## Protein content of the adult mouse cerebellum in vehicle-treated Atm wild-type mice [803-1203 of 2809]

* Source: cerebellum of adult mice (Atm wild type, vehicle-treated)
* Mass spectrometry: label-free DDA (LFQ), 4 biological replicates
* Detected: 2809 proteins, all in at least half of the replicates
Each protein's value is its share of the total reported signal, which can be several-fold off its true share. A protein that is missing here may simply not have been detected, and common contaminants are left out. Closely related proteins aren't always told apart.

803. Ube2l3, Ubiquitin-conjugating enzyme E2 L3: 0.02%
804. Tmod2, Tropomodulin-2: 0.02%
805. Ykt6, Synaptobrevin homolog YKT6: 0.02%
806. Scp2, Sterol carrier protein 2: 0.02%
807. Timm8a1, Mitochondrial import inner membrane translocase subunit Tim8 A: 0.019%, detected in 3 of 4
808. Mlc1, Membrane protein MLC1: 0.019%
809. Psma4, Proteasome subunit alpha type-4: 0.019%
810. Rps4x, Small ribosomal subunit protein eS4: 0.019%
811. Nap1l1, Nucleosome assembly protein 1-like 1: 0.019%
812. Acat2, Acetyl-CoA acetyltransferase, cytosolic: 0.019%
813. Slc4a10, Sodium-driven chloride bicarbonate exchanger: 0.019%
814. Ilf2, Interleukin enhancer-binding factor 2: 0.019%
815. Rps20, Small ribosomal subunit protein uS10: 0.019%
816. Eea1, Early endosome antigen 1: 0.019%
817. Elob, Elongin-B: 0.019%
818. Gm49804, diphosphoinositol-polyphosphate diphosphatase: 0.019%
819. Slc20a2, Sodium-dependent phosphate transporter 2: 0.019%
820. Idh2, Isocitrate dehydrogenase [NADP], mitochondrial: 0.019%
821. Cryzl2, Quinone oxidoreductase-like protein 2: 0.019%
822. Chmp4b, Charged multivesicular body protein 4b: 0.019%
823. Plcb4, 1-phosphatidylinositol 4,5-bisphosphate phosphodiesterase: 0.019%
824. Nap1l4, Nucleosome assembly protein 1-like 4: 0.019%
825. Acad9, Complex I assembly factor ACAD9, mitochondrial: 0.019%
826. Rps7, Small ribosomal subunit protein eS7: 0.019%
827. Atp6v1f, V-type proton ATPase subunit F: 0.019%
828. Fscn1, Fascin: 0.019%
829. Aldh9a1, 4-trimethylaminobutyraldehyde dehydrogenase: 0.019%
830. Mpp3, MAGUK p55 subfamily member 3: 0.019%
831. Acyp2, Acylphosphatase-2: 0.019%
832. Wars1, Tryptophan--tRNA ligase, cytoplasmic: 0.019%
833. Vps26b, Vacuolar protein sorting-associated protein 26B: 0.019%
834. Ugp2, UTP--glucose-1-phosphate uridylyltransferase: 0.019%
835. Dnajc8, DnaJ homolog subfamily C member 8: 0.019%
836. Idh1, Isocitrate dehydrogenase [NADP] cytoplasmic: 0.019%
837. Ctnnb1, Catenin beta-1: 0.018%
838. Vcl, Vinculin: 0.018%
839. Gsk3b, Glycogen synthase kinase-3 beta: 0.018%
840. Mccc1, Methylcrotonoyl-CoA carboxylase subunit alpha, mitochondrial: 0.018%
841. Sub1, Activated RNA polymerase II transcriptional coactivator p15: 0.018%, detected in 3 of 4
842. Rad23b, UV excision repair protein RAD23 homolog B: 0.018%
843. Rala, Ras-related protein Ral-A: 0.018%
844. Fhl1, Four and a half LIM domains protein 1: 0.018%
845. Myef2, Myelin expression factor 2: 0.018%
846. Rpl11, Large ribosomal subunit protein uL5: 0.018%
847. Csnk2a1, Casein kinase II subunit alpha: 0.018%
848. Arhgap26, Rho GTPase-activating protein 26: 0.018%
849. Klc1, Kinesin light chain 1: 0.018%
850. Inpp1, Inositol polyphosphate 1-phosphatase: 0.018%
851. Prkaca, cAMP-dependent protein kinase catalytic subunit alpha: 0.018%
852. Uchl3/Uchl4, Ubiquitin carboxyl-terminal hydrolase isozyme L3: 0.018%
853. Gsn, Gelsolin: 0.018%
854. Rps18, Small ribosomal subunit protein uS13: 0.018%
855. Nptx1, Neuronal pentraxin-1: 0.018%
856. Sparcl1, SPARC-like protein 1: 0.018%
857. Slc32a1, Vesicular inhibitory amino acid transporter: 0.018%
858. Safb, Scaffold attachment factor B1: 0.018%
859. Slc7a5, Large neutral amino acids transporter small subunit 1: 0.018%
860. Necap1, Adaptin ear-binding coat-associated protein 1: 0.018%
861. Hsbp1, Heat shock factor-binding protein 1: 0.018%, detected in 3 of 4
862. Sypl1, Synaptophysin-like protein 1: 0.018%, detected in 3 of 4
863. Rbbp9, Serine hydrolase RBBP9: 0.018%
864. Ranbp1, Ran-specific GTPase-activating protein: 0.018%
865. Eloc, Elongin-C: 0.018%
866. Blvra, Biliverdin reductase A: 0.018%
867. Gnas, Guanine nucleotide-binding protein G(s) subunit alpha isoforms short: 0.018%
868. Ap2s1, AP-2 complex subunit sigma: 0.018%
869. Rpl10a, Large ribosomal subunit protein uL1: 0.018%
870. Akap12, A-kinase anchor protein 12: 0.018%
871. Ddx1, ATP-dependent RNA helicase DDX1: 0.018%
872. Arf6, ADP-ribosylation factor 6: 0.018%
873. Mapk3, Mitogen-activated protein kinase 3: 0.018%
874. Rpl18, Large ribosomal subunit protein eL18: 0.018%
875. Gcsh, Glycine cleavage system H protein, mitochondrial: 0.018%
876. Dusp3, Dual specificity protein phosphatase 3: 0.018%
877. Cyrib, CYFIP-related Rac1 interactor B: 0.018%
878. Hadh, Hydroxyacyl-coenzyme A dehydrogenase, mitochondrial: 0.018%
879. Ola1, Obg-like ATPase 1: 0.018%
880. Apoo, MICOS complex subunit Mic26: 0.018%
881. Mtcl3, Microtubule cross-linking factor 3: 0.018%
882. Hsd17b4, Peroxisomal multifunctional enzyme type 2: 0.017%
883. Arrb1, Beta-arrestin-1: 0.017%
884. Acad8, Isobutyryl-CoA dehydrogenase, mitochondrial: 0.017%
885. Gstk1, Glutathione S-transferase kappa 1: 0.017%
886. Sncg, Gamma-synuclein: 0.017%
887. Cops4, COP9 signalosome complex subunit 4: 0.017%
888. Rpl17, Large ribosomal subunit protein uL22: 0.017%
889. Asl, Argininosuccinate lyase: 0.017%
890. Rps13, Small ribosomal subunit protein uS15: 0.017%
891. Rpl10/Rpl10l, Large ribosomal subunit protein uL16: 0.017%
892. Khsrp, Far upstream element-binding protein 2: 0.017%
893. Etfdh, Electron transfer flavoprotein-ubiquinone oxidoreductase, mitochondrial: 0.017%
894. Calu, Calumenin: 0.017%
895. Psmd6, 26S proteasome non-ATPase regulatory subunit 6: 0.017%
896. Nt5c, 5'(3')-deoxyribonucleotidase, cytosolic type: 0.017%
897. Psma1, Proteasome subunit alpha type-1: 0.017%
898. Ddah2, Putative hydrolase DDAH2: 0.017%
899. Ddx3y, ATP-dependent RNA helicase DDX3Y: 0.017%
900. Ass1, Argininosuccinate synthase: 0.017%
901. Alyref/Alyref2, THO complex subunit 4: 0.017%
902. Slc30a9, Proton-coupled zinc antiporter SLC30A9, mitochondrial: 0.017%
903. Syngr1, Synaptogyrin-1: 0.017%
904. Nipsnap1, Protein NipSnap homolog 1: 0.017%
905. Pgd, 6-phosphogluconate dehydrogenase, decarboxylating: 0.017%
906. Rgs7, Regulator of G-protein signaling 7: 0.017%
907. Gad2, Glutamate decarboxylase 2: 0.017%
908. Slc2a3, Solute carrier family 2, facilitated glucose transporter member 3: 0.017%
909. Sars1, Serine--tRNA ligase, cytoplasmic: 0.017%
910. Cox6a1, Cytochrome c oxidase subunit 6A1, mitochondrial: 0.017%, detected in 3 of 4
911. S100a1, Protein S100-A1: 0.017%
912. Ndrg1, Protein NDRG1: 0.017%
913. Ssb, Lupus La protein homolog: 0.017%
914. Ppp2r2a, Serine/threonine-protein phosphatase 2A 55 kDa regulatory subunit B alpha isoform: 0.017%
915. Hyou1, Hypoxia up-regulated protein 1: 0.017%
916. Psma6, Proteasome subunit alpha type-6: 0.016%
917. Cops2, COP9 signalosome complex subunit 2: 0.016%
918. Rab6a, Ras-related protein Rab-6A: 0.016%
919. Pspc1, Paraspeckle component 1: 0.016%
920. Naca, Nascent polypeptide-associated complex subunit alpha, muscle-specific form: 0.016%, detected in 3 of 4
921. Ppa2, Inorganic pyrophosphatase 2, mitochondrial: 0.016%
922. Ufm1, Ubiquitin-fold modifier 1: 0.016%
923. Hsph1, Heat shock protein 105 kDa: 0.016%
924. Snx2, Sorting nexin-2: 0.016%
925. Nudc, Nuclear migration protein nudC: 0.016%
926. Rhoa/Rhoc, Transforming protein RhoA: 0.016%
927. Dmxl2, DmX-like protein 2: 0.016%
928. Cops7a, COP9 signalosome complex subunit 7a: 0.016%
929. Grb2, Growth factor receptor-bound protein 2: 0.016%
930. Eif2s1, Eukaryotic translation initiation factor 2 subunit 1: 0.016%
931. Brk1, Protein BRICK1: 0.016%
932. Dmd, Dystrophin: 0.016%
933. Pgrmc1, Membrane-associated progesterone receptor component 1: 0.016%
934. Hgs, Hepatocyte growth factor-regulated tyrosine kinase substrate: 0.016%
935. Epdr1, Mammalian ependymin-related protein 1: 0.016%
936. Cd47, Leukocyte surface antigen CD47: 0.016%
937. Add2, Beta-adducin: 0.016%
938. Rps16, Small ribosomal subunit protein uS9: 0.016%
939. Hapln2, Hyaluronan and proteoglycan link protein 2: 0.016%, detected in 3 of 4
940. Endod1, Endonuclease domain-containing 1 protein: 0.016%
941. Arpc3, Actin-related protein 2/3 complex subunit 3: 0.016%
942. Psmc3, 26S proteasome regulatory subunit 6A: 0.016%
943. Mthfd1, C-1-tetrahydrofolate synthase, cytoplasmic: 0.016%
944. Acsf2, Medium-chain acyl-CoA ligase ACSF2, mitochondrial: 0.016%
945. Sparc, SPARC: 0.016%
946. Lancl1, Glutathione S-transferase LANCL1: 0.016%
947. Fbxo2, F-box only protein 2: 0.016%
948. Mpp2, MAGUK p55 subfamily member 2: 0.016%
949. Hepacam, Hepatic and glial cell adhesion molecule: 0.016%
950. Fasn, Fatty acid synthase: 0.016%
951. Eif4b, Eukaryotic translation initiation factor 4B: 0.016%
952. Kcna2, Potassium voltage-gated channel subfamily A member 2: 0.016%
953. Fam162a, Protein FAM162A: 0.016%, detected in 3 of 4
954. Hras, GTPase HRas: 0.016%
955. Rps6, Small ribosomal subunit protein eS6: 0.016%
956. Ube2i, SUMO-conjugating enzyme UBC9: 0.016%
957. Rbbp4, Histone-binding protein RBBP4: 0.016%
958. Ndufa11, NADH dehydrogenase [ubiquinone] 1 alpha subcomplex subunit 11: 0.016%
959. Rps27, Small ribosomal subunit protein eS27: 0.016%, detected in 3 of 4
960. Hsd17b10, 3-hydroxyacyl-CoA dehydrogenase type-2: 0.016%
961. Chchd4, Mitochondrial intermembrane space import and assembly protein 40: 0.016%
962. Adam23, Disintegrin and metalloproteinase domain-containing protein 23: 0.016%
963. Rbm3, RNA-binding protein 3: 0.016%
964. Dctn4, Dynactin subunit 4: 0.016%
965. Ddx6, Probable ATP-dependent RNA helicase DDX6: 0.015%
966. Psmb1, Proteasome subunit beta type-1: 0.015%
967. Usp14, Ubiquitin carboxyl-terminal hydrolase 14: 0.015%
968. Cntnap2, Contactin-associated protein-like 2: 0.015%
969. Hpca, Neuron-specific calcium-binding protein hippocalcin: 0.015%
970. Psmc4, 26S proteasome regulatory subunit 6B: 0.015%
971. Rpn1, Dolichyl-diphosphooligosaccharide--protein glycosyltransferase subunit 1: 0.015%
972. Arhgef33, Rho guanine nucleotide exchange factor 33: 0.015%
973. Dctn1, Dynactin subunit 1: 0.015%
974. Tpm4, Tropomyosin alpha-4 chain: 0.015%
975. Clic1, Chloride intracellular channel protein 1: 0.015%
976. Decr1, 2,4-dienoyl-CoA reductase [(3E)-enoyl-CoA-producing], mitochondrial: 0.015%
977. Eif3j2/Eif3j1, Eukaryotic translation initiation factor 3 subunit J-B: 0.015%
978. Cdk5, Cyclin-dependent kinase 5: 0.015%
979. Arl3, ADP-ribosylation factor-like protein 3: 0.015%
980. Fubp1, Far upstream element-binding protein 1: 0.015%
981. Itih2, Inter-alpha-trypsin inhibitor heavy chain H2: 0.015%
982. Rock2, Rho-associated protein kinase 2: 0.015%
983. Gabrb2, Gamma-aminobutyric acid receptor subunit beta-2: 0.015%
984. Erp29, Endoplasmic reticulum resident protein 29: 0.015%
985. Pin1, Peptidyl-prolyl cis-trans isomerase NIMA-interacting 1: 0.015%
986. Rack1, Small ribosomal subunit protein RACK1: 0.015%
987. Rpl22, Large ribosomal subunit protein eL22: 0.015%
988. Pabpc1, Polyadenylate-binding protein 1: 0.015%
989. Dnajc6, Auxilin: 0.015%
990. Dtna, Dystrobrevin alpha: 0.015%
991. Mrpl12, Large ribosomal subunit protein bL12m: 0.015%
992. Arl8b, ADP-ribosylation factor-like protein 8B: 0.015%
993. Tsn, Translin: 0.015%
994. Ndufb6, NADH dehydrogenase [ubiquinone] 1 beta subcomplex subunit 6: 0.015%
995. Bcat1, Branched-chain-amino-acid aminotransferase, cytosolic: 0.015%
996. Psmc2, 26S proteasome regulatory subunit 7: 0.015%
997. Serpinb6, Serpin B6: 0.015%
998. Tmx2, Thioredoxin-related transmembrane protein 2: 0.015%
999. Cat, Catalase: 0.015%
1000. Rps24, Small ribosomal subunit protein eS24: 0.015%
1001. Itpka, Inositol-trisphosphate 3-kinase A: 0.015%
1002. Adk, Adenosine kinase: 0.015%
1003. Dync1li1, Cytoplasmic dynein 1 light intermediate chain 1: 0.015%
1004. Vars1, Valine--tRNA ligase: 0.015%
1005. Nceh1, Neutral cholesterol ester hydrolase 1: 0.015%
1006. Pals2, Protein PALS2: 0.015%
1007. Ablim2, Actin-binding LIM protein 2: 0.015%
1008. Ap3b2, AP-3 complex subunit beta-2: 0.015%
1009. Shank1, SH3 and multiple ankyrin repeat domains protein 1: 0.015%
1010. Slc25a18, Mitochondrial glutamate carrier 2: 0.015%
1011. Cstb, Cystatin-B: 0.015%
1012. Eps8l2, Epidermal growth factor receptor kinase substrate 8-like protein 2: 0.015%
1013. Rcn2, Reticulocalbin-2: 0.015%
1014. Znf512, Zinc finger protein 512: 0.015%, detected in 3 of 4
1015. Polr2m, Polymerase (RNA) II (DNA directed) polypeptide M: 0.015%
1016. Gria2, Glutamate receptor 2: 0.015%
1017. Vdac3, Non-selective voltage-gated ion channel VDAC3: 0.015%
1018. Fkbp8, Peptidyl-prolyl cis-trans isomerase FKBP8: 0.015%
1019. Rps11, Small ribosomal subunit protein uS17: 0.015%
1020. Rpl23a, Large ribosomal subunit protein uL23: 0.015%
1021. Rab4a, Ras-related protein Rab-4A: 0.015%, detected in 3 of 4
1022. Ppp3cb, Serine/threonine-protein phosphatase 2B catalytic subunit beta isoform: 0.015%
1023. Macrod1, ADP-ribose glycohydrolase MACROD1: 0.015%
1024. Blvrb, Flavin reductase (NADPH): 0.015%
1025. Cdipt, CDP-diacylglycerol--inositol 3-phosphatidyltransferase: 0.015%
1026. Blmh, Bleomycin hydrolase: 0.015%
1027. Dgkg, Diacylglycerol kinase gamma: 0.015%
1028. Rbm14, RNA-binding protein 14: 0.015%
1029. Slc17a6, Vesicular glutamate transporter 2: 0.014%
1030. Numa1, Nuclear mitotic apparatus protein 1: 0.014%
1031. Chchd6, MICOS complex subunit Mic25: 0.014%
1032. Psmd4, 26S proteasome non-ATPase regulatory subunit 4: 0.014%
1033. Tbca, Tubulin-specific chaperone A: 0.014%
1034. Serpinb1a, Leukocyte elastase inhibitor A: 0.014%
1035. Rpl5, Large ribosomal subunit protein uL18: 0.014%
1036. Tsnax, Translin-associated protein X: 0.014%
1037. Dhrs1, Dehydrogenase/reductase SDR family member 1: 0.014%
1038. Ewsr1, RNA-binding protein EWS: 0.014%
1039. Cst3, Cystatin-C: 0.014%
1040. Kcnj10, ATP-sensitive inward rectifier potassium channel 10: 0.014%
1041. Hdac2, Histone deacetylase 2: 0.014%, detected in 3 of 4
1042. Lactb, Serine beta-lactamase-like protein LACTB, mitochondrial: 0.014%, detected in 3 of 4
1043. Dbnl, Drebrin-like protein: 0.014%
1044. Rps21, Small ribosomal subunit protein eS21: 0.014%
1045. Prkcsh, Glucosidase 2 subunit beta: 0.014%
1046. Ppt1, Palmitoyl-protein thioesterase 1: 0.014%
1047. Inpp4a, Inositol polyphosphate-4-phosphatase type I A: 0.014%
1048. Sec13, Protein SEC13 homolog: 0.014%
1049. Rpl13, Large ribosomal subunit protein eL13: 0.014%
1050. Eprs1, Bifunctional glutamate/proline--tRNA ligase: 0.014%
1051. Rpl35, Large ribosomal subunit protein uL29: 0.014%
1052. Ppp1r9b, Neurabin-2: 0.014%
1053. Mat2a, S-adenosylmethionine synthase isoform type-2: 0.014%
1054. Kif21a, Kinesin-like protein KIF21A: 0.014%
1055. Kcnc3, Voltage-gated potassium channel KCNC3: 0.014%
1056. Rps6ka1, Ribosomal protein S6 kinase alpha-1: 0.014%
1057. Actn4, Alpha-actinin-4: 0.014%
1058. Tra2b, Transformer-2 protein homolog beta: 0.014%
1059. Cops5, COP9 signalosome complex subunit 5: 0.014%
1060. Lgi1, Leucine-rich glioma-inactivated protein 1: 0.014%
1061. Gpd1l, Glycerol-3-phosphate dehydrogenase 1-like protein: 0.014%
1062. Yars1, Tyrosine--tRNA ligase, cytoplasmic: 0.014%
1063. Pfdn2, Prefoldin subunit 2: 0.014%
1064. Hacd3, Very-long-chain (3R)-3-hydroxyacyl-CoA dehydratase 3: 0.014%
1065. Cyfip2, Cytoplasmic FMR1-interacting protein 2: 0.014%
1066. Kcna1, Potassium voltage-gated channel subfamily A member 1: 0.014%
1067. Erc1, ELKS/Rab6-interacting/CAST family member 1: 0.014%
1068. Dcps, m7GpppX diphosphatase: 0.014%
1069. Psmb2, Proteasome subunit beta type-2: 0.014%
1070. Arl6ip5, PRA1 family protein 3: 0.014%
1071. Them4, Acyl-coenzyme A thioesterase THEM4: 0.014%
1072. Ahcyl2, Putative adenosylhomocysteinase 3: 0.014%
1073. Gng13, Guanine nucleotide-binding protein G(I)/G(S)/G(O) subunit gamma-13: 0.014%
1074. Hnrnpm, Heterogeneous nuclear ribonucleoprotein M: 0.014%
1075. Sf3b3, Splicing factor 3B subunit 3: 0.014%
1076. Rps9, Small ribosomal subunit protein uS4: 0.014%
1077. Sae1, SUMO-activating enzyme subunit 1: 0.014%
1078. Gk, Glycerol kinase: 0.014%
1079. Snrnp200, U5 small nuclear ribonucleoprotein 200 kDa helicase: 0.014%
1080. Caprin1, Caprin-1: 0.014%
1081. Timm44, Mitochondrial import inner membrane translocase subunit TIM44: 0.014%
1082. Rpl23, Large ribosomal subunit protein uL14: 0.014%
1083. Stx12, Syntaxin-12: 0.014%
1084. Dnaja1, DnaJ homolog subfamily A member 1: 0.014%
1085. Cep76, Centrosomal protein of 76 kDa: 0.014%
1086. Chl1, Neural cell adhesion molecule L1-like protein: 0.014%
1087. Chn2, Beta-chimaerin: 0.014%
1088. Sarnp, SAP domain-containing ribonucleoprotein: 0.014%
1089. Gmppa, Mannose-1-phosphate guanylyltransferase regulatory subunit alpha: 0.014%, detected in 2 of 4
1090. Nutf2, Nuclear transport factor 2: 0.014%
1091. Get3, ATPase GET3: 0.014%
1092. Gnb4, Guanine nucleotide-binding protein subunit beta-4: 0.013%
1093. Sugt1, Protein SGT1 homolog: 0.013%
1094. Farp1, FERM, ARHGEF and pleckstrin domain-containing protein 1: 0.013%
1095. Erp44, Endoplasmic reticulum resident protein 44: 0.013%
1096. Sacm1l, Phosphatidylinositol-3-phosphatase SAC1: 0.013%
1097. Suclg2, Succinate--CoA ligase [GDP-forming] subunit beta, mitochondrial: 0.013%
1098. Dpp3, Dipeptidyl peptidase 3: 0.013%
1099. Lonp1, Lon protease homolog, mitochondrial: 0.013%
1100. Hnrnph3, Heterogeneous nuclear ribonucleoprotein H3: 0.013%
1101. Rab18, Ras-related protein Rab-18: 0.013%
1102. Sh3bgrl3, SH3 domain-binding glutamic acid-rich-like protein 3: 0.013%
1103. Gspt1, Eukaryotic peptide chain release factor GTP-binding subunit ERF3A: 0.013%
1104. Pccb, Propionyl-CoA carboxylase beta chain, mitochondrial: 0.013%
1105. Vps29, Vacuolar protein sorting-associated protein 29: 0.013%
1106. Grm1, Metabotropic glutamate receptor 1: 0.013%
1107. Fn3k, Fructosamine-3-kinase: 0.013%
1108. Psmc5, 26S proteasome regulatory subunit 8: 0.013%
1109. Fahd1, Oxaloacetate tautomerase FAHD1, mitochondrial: 0.013%
1110. Eif4a3, Eukaryotic initiation factor 4A-III: 0.013%
1111. Elavl3, ELAV-like protein 3: 0.013%
1112. Qki, KH domain-containing RNA-binding protein QKI: 0.013%
1113. Ckap5, Cytoskeleton-associated protein 5: 0.013%
1114. Ppp1r9a, Neurabin-1: 0.013%, detected in 2 of 4
1115. Ppid, Peptidyl-prolyl cis-trans isomerase D: 0.013%
1116. Coro2b, Coronin-2B: 0.013%
1117. Gabarapl2, Gamma-aminobutyric acid receptor-associated protein-like 2: 0.013%
1118. Api5, Apoptosis inhibitor 5: 0.013%
1119. Rpl30, Large ribosomal subunit protein eL30: 0.013%
1120. Appl1, DCC-interacting protein 13-alpha: 0.013%
1121. Glg1, Golgi apparatus protein 1: 0.013%
1122. Pip4k2a, Phosphatidylinositol 5-phosphate 4-kinase type-2 alpha: 0.013%
1123. Ddx17, Probable ATP-dependent RNA helicase DDX17: 0.013%
1124. Pdia6, Protein disulfide-isomerase A6: 0.013%
1125. Nedd8, Ubiquitin-like protein NEDD8: 0.013%
1126. Gna13, Guanine nucleotide-binding protein subunit alpha-13: 0.013%
1127. Rpl24, Large ribosomal subunit protein eL24: 0.013%
1128. Thrap3, Thyroid hormone receptor-associated protein 3: 0.013%
1129. Srgap2, SLIT-ROBO Rho GTPase-activating protein 2: 0.013%
1130. Ube2m, NEDD8-conjugating enzyme Ubc12: 0.013%
1131. Crk, Adapter molecule crk: 0.013%
1132. Ganab, Neutral alpha-glucosidase AB: 0.013%
1133. Pcbp2, Poly(rC)-binding protein 2: 0.013%
1134. Flot2, Flotillin-2: 0.013%
1135. Mpp1, 55 kDa erythrocyte membrane protein: 0.013%
1136. Txnrd1, Thioredoxin reductase 1, cytoplasmic: 0.013%
1137. Cacna2d2, Voltage-dependent calcium channel subunit alpha-2/delta-2: 0.013%
1138. Ppfia4, Protein tyrosine phosphatase, receptor type, f polypeptide (PTPRF),-interacting protein (liprin), alpha 4: 0.013%
1139. Cnbp, CCHC-type zinc finger nucleic acid binding protein: 0.013%, detected in 3 of 4
1140. Tpd52l2, Tumor protein D54: 0.013%
1141. Kcnip4, Kv channel-interacting protein 4: 0.013%
1142. Pgm2l1, Glucose 1,6-bisphosphate synthase: 0.013%
1143. Pcca, Propionyl-CoA carboxylase alpha chain, mitochondrial: 0.013%
1144. Adss2, Adenylosuccinate synthetase isozyme 2: 0.013%
1145. Rpn2, Dolichyl-diphosphooligosaccharide--protein glycosyltransferase subunit 2: 0.013%
1146. Prkar2a, cAMP-dependent protein kinase type II-alpha regulatory subunit: 0.013%
1147. G3bp2, Ras GTPase-activating protein-binding protein 2: 0.013%
1148. Rnpep, Aminopeptidase B: 0.013%
1149. Snrpf, Small nuclear ribonucleoprotein F: 0.013%
1150. Nova1, RNA-binding protein Nova-1: 0.013%
1151. Cuta, Protein CutA: 0.013%, detected in 3 of 4
1152. Strap, Serine-threonine kinase receptor-associated protein: 0.012%
1153. Cops8, COP9 signalosome complex subunit 8: 0.012%
1154. Bphl, Serine hydrolase BPHL: 0.012%
1155. Sec31a, Protein transport protein Sec31A: 0.012%
1156. Negr1, Neuronal growth regulator 1: 0.012%
1157. Anp32e, Acidic leucine-rich nuclear phosphoprotein 32 family member E: 0.012%
1158. Akr1b10, NADP-dependent oxidoreductase domain-containing protein: 0.012%
1159. Sptb, Spectrin beta chain, erythrocytic: 0.012%
1160. Fnbp1, Formin-binding protein 1: 0.012%
1161. Atic, Bifunctional purine biosynthesis protein ATIC: 0.012%
1162. Ehd3, EH domain-containing protein 3: 0.012%
1163. Ctnna2, Catenin alpha-2: 0.012%
1164. Gnaz, Guanine nucleotide-binding protein G(z) subunit alpha: 0.012%
1165. Strn3, Striatin-3: 0.012%
1166. Psmd2, 26S proteasome non-ATPase regulatory subunit 2: 0.012%
1167. Sh3bgrl2, SH3 domain-binding glutamic acid-rich-like protein 2: 0.012%
1168. Hsdl2, Hydroxysteroid dehydrogenase-like protein 2: 0.012%
1169. Timm50, Mitochondrial import inner membrane translocase subunit TIM50: 0.012%
1170. Mars1, Methionine--tRNA ligase, cytoplasmic: 0.012%
1171. Me1, NADP-dependent malic enzyme: 0.012%
1172. Myo6, Unconventional myosin-VI: 0.012%
1173. Coq9, Ubiquinone biosynthesis protein COQ9, mitochondrial: 0.012%
1174. Mpi, Mannose-6-phosphate isomerase: 0.012%
1175. Rps25, Small ribosomal subunit protein eS25: 0.012%
1176. Rab5b, Ras-related protein Rab-5B: 0.012%
1177. Sfxn1, Sideroflexin-1: 0.012%
1178. Glrx3, Glutaredoxin-3: 0.012%
1179. Capns1, Calpain small subunit 1: 0.012%
1180. Wasf3, Actin-binding protein WASF3: 0.012%
1181. Hmox2, Heme oxygenase 2: 0.012%
1182. Myo1d, Unconventional myosin-Id: 0.012%
1183. Hdgf, Hepatoma-derived growth factor: 0.012%
1184. Rps17, Small ribosomal subunit protein eS17: 0.012%
1185. Cask, Peripheral plasma membrane protein CASK: 0.012%
1186. Uso1, General vesicular transport factor p115: 0.012%
1187. Epb41, Protein 4.1: 0.012%
1188. Tomm22, Mitochondrial import receptor subunit TOM22 homolog: 0.012%
1189. Prpf19, Pre-mRNA-processing factor 19: 0.012%
1190. Parp14, Protein mono-ADP-ribosyltransferase PARP14: 0.012%
1191. Xpnpep1, Xaa-Pro aminopeptidase 1: 0.012%
1192. Hnrnpll, Heterogeneous nuclear ribonucleoprotein L-like: 0.012%
1193. Pls3, Plastin-3: 0.012%
1194. Ppp1r2, Protein phosphatase inhibitor 2: 0.012%, detected in 3 of 4
1195. Rapgef4, Rap guanine nucleotide exchange factor 4: 0.012%
1196. Hopx, Homeodomain-only protein: 0.012%
1197. Ctbp2, C-terminal-binding protein 2: 0.012%
1198. Snd1, Staphylococcal nuclease domain-containing protein 1: 0.012%
1199. Armc1, Armadillo repeat-containing protein 1: 0.012%, detected in 3 of 4
1200. Dagla, Diacylglycerol lipase-alpha: 0.012%
1201. Mtnd5, NADH-ubiquinone oxidoreductase chain 5: 0.012%, detected in 2 of 4
1202. M6pr, Cation-dependent mannose-6-phosphate receptor: 0.012%
1203. Fah, Fumarylacetoacetase: 0.012%